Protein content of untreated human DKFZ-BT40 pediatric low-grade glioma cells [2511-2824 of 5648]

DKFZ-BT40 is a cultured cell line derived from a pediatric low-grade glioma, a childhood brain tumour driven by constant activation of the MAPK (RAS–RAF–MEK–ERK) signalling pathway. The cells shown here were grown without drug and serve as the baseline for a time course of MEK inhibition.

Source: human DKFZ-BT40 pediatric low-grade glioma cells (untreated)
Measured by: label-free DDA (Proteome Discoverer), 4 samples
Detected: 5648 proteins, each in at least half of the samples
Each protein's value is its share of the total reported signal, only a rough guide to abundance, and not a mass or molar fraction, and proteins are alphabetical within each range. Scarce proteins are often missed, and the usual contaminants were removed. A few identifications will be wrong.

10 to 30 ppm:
AAK1
ACAP2
ACTR10
AIDA
AKAP13
ALDH4A1
ALG2
ANO6
ANTXR1
APOBEC3B
ARF5
ARHGAP17
ARHGAP21
ARHGEF7
ARMC10
ARMCX3
ARSA
ASMTL
ATAD1
ATAD2
ATF7IP
ATP1B1
ATXN2
BCL2L1
BOD1L1
BPNT2
BRIX1
BUD31
CCDC6
CD2BP2
CD63
CD70
CD82
CDK12
CDK5
CEBPZ
CIAO2B
CISD1
CLIP2
CLNS1A
COA7
COASY
COG8
CRK
CSNK2A2
CSRP2
CTR9
CTTNBP2NL
CUL1
CYP51A1
CZIB
DAG1
DAXX
DBT
DCK
DCTD
DDRGK1
DDX50
DERA
DHPS
DHRS4
DHX16
DHX38
DNAJB6
DNAJC19
DNAJC5
DNMT1
DNPH1
DRAP1
DUSP23
DYNC2H1
EIF2AK4
EIF2B2
ELMOD2
EMC2
EML4
ENSEMBL:ENSBTAP00000007350 – (Bos taurus) similar to Complement C4-A precursor
ENSEMBL:ENSBTAP00000034412 – (Bos taurus) similar to C4b-binding protein alpha chain
EPHB2
EPHX1
ERC1
ERCC5
EVA1A
EXOSC1
EXOSC2
EXOSC3
EXOSC5
FAM120C
FANCI
FAT1
FBLIM1
FCHO2
FKBP15
FKBP7
FMNL3
FNBP4
FRMD4A
FTSJ3
FUT11
GADD45GIP1
GGCT
GLIPR1
GLIPR2
GLRX5
GNA13
GNG5
GOLGA5
GPX1
GTF2E2
HBS1L
HDHD5
HLA-E
HLA-H
HMGCS1
HPCAL1
HSDL1
HSF1
HSPA2
IAH1
IDI1
IFIH1
IL13RA2
ILKAP
INA
ITGA3
ITPRID2
JMJD6
KAT7
KCMF1
KDM3B
KIF13B
KIFBP
KRT8
LAMA5
LAMB3
LARP4
LNPEP
LNPK
LPCAT1
LRRFIP2
LSM12
LYPLA2
MACROH2A2
MBOAT7
MCM3AP
MEMO1
METTL1
MEX3B
MICALL1
MICOS13
MIPEP
MOB4
MPHOSPH10
MRPL3
MRPL4
MRPL41
MRPL47
MRPL9
MRPS23
MRPS31
MT1E
MX2
MYCBP
NACC1
NAPRT
NCAPD2
NCAPG
NCOA5
NDUFA3
NDUFA7
NDUFB8
NDUFS4
NDUFS7
NECAP1
NECAP2
NEDD4
NELFB
NIFK
NIP7
NIT1
NKRF
NMD3
NOC2L
NOL9
NT5DC2
NUDT2
NUFIP2
NUP58
OTUD4
PAF1
PAFAH1B3
PAM16
PARN
PCBP3
PCDH7
PCDHGB1
PCM1
PCNT
PCOLCE
PDCL3
PHF6
PI4K2A
PKP4
PLIN2
PNKP
PNPLA6
POFUT2
POGLUT1
POLDIP2
POLDIP3
POLR2C
POTEI
PPFIA1
PPIL4
PPME1
PPP2R5D
PPP4R3A
PPT1
PRAF2
PREB
PRKCA
PRPF3
PRPF38A
PRRC2B
PSMD10
PSME4
PTK7
PTRH2
PUS1
PWP1
R3HDM2
RAB23
RAB34
RAB9A
RAD23A
RALA
RBM12B
RBMS2
RDH14
RELA
RER1
RIOK1
RMDN3
RPP30
RPS6KA3
RRP9
RUFY1
SAP30BP
SAR1B
SCAMP1
SDF2L1
SEC61G
SEL1L
SELENOH
SGPP1
SH3GLB1
SIAE
SIN3A
SLC38A10
SMARCE1
SP1
SQOR
SRBD1
SRPK1
STAM
STBD1
STK24
STRIP1
STRN3
STX6
SYNJ2
TAF6
TARS2
TBC1D15
TBCE
TBRG4
TERF2IP
TERT
TEX10
TGOLN2
THOC2
THOC3
THOC6
TIPRL
TM9SF1
TMED5
TMEM51
TOMM20
TOP2A
TPBG
TPX2
TREX1
TRIM32
TRIP13
TRNT1
TTC1
TTK
UBE2L6
UBLCP1
USP9X
UTP14A
VAMP3
VCPIP1
VKORC1
VPS36
WAPL
WDR11
WDR44
XAB2
XRCC1
YIF1B
ZC3HC1
ZMPSTE24
ZNF318